**Atpaf2 (ATP synthase mitochondrial F1 complex assembly factor 2) in Rattus norvegicus [D3ZTW7]**

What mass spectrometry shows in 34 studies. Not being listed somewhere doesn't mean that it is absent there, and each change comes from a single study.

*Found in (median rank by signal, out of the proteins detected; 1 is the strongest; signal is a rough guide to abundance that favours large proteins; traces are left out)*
- atrial cardiomyocytes: #1100 of 4400 (1 study)
- right ventricle: #1400 of 5300 (1 study)
- left ventricle: #1700 of 5400 (1 study)
- kidney tubules: #2000 of 5900 (1 study)
- INS-1E cells: #2600 of 10000 (1 study)
- heart: #1800 of 4500 (6 studies, 1200 to 2600)
- right atrium: #2100 of 5700 (1 study)
- left atrium: #2200 of 5600 (1 study)
- heart left ventricle: #1700 of 3400 (3 studies, 1300 to 2000)
- R28 cells: #2000 of 4200 (1 study)
- cardiomyocytes: #2500 of 5500 (1 study)
- kidney: #2900 of 7300 (3 studies, 2400 to 3600)
- spinal cord: #2800 of 6700 (2 studies, 1700 to 3800)
- glomerulus: #2800 of 6200 (1 study)
- primitive heart tube: #3100 of 7100 (1 study)
- liver: #2600 of 4100 (5 studies, 1800 to 3000)
- testis: #3000 of 5600 (1 study)
- heart primordium: #3500 of 7200 (1 study)
- INS-1 cells: #2900 of 4600 (1 study)
- cultured neuronal cells: #3400 of 6300 (1 study)
- NR8383 cells: #3400 of 6000 (1 study)
- neurointermediate lobe of pituitary: #4200 of 7300 (2 studies, 3800 to 4700)
- hippocampus: #4300 of 7300 (2 studies, 3600 to 4900)
- bone marrow mesenchymal stromal cells: #4500 of 7300 (1 study)

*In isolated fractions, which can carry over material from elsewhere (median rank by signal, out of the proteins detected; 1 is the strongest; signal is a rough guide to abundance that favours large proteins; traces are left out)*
- INS-1E cells, membranes: #1400 of 9300 (1 study)

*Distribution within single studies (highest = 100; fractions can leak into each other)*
- fractions of INS-1E cells: membranes 100, whole 44, nucleus 25, cytoplasm 3

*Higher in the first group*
- membrane-enriched fraction of rat L6 myoblast cell line differentiated into myotubes | 3 days of differentiation vs undifferentiated myoblasts | 1.3x (n=3)
- membrane-enriched fraction of rat L6 myoblast cell line differentiated into myotubes | 7-day myotubes vs undifferentiated myoblasts | 2x (n=3)
- rat RCS chondrosarcoma cells | Torin1 vs untreated, Fam134a knockout | 1.6x (n=4)

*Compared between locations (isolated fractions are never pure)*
- Rattus norvegicus INS-1E cells | cytoplasm vs total lysate | 21x lower (n=3)
- Rattus norvegicus INS-1E cells | membrane fraction vs total lysate | 1.8x higher (n=3)
- Rattus norvegicus INS-1E cells | nucleus vs total lysate | 1.8x lower (n=3)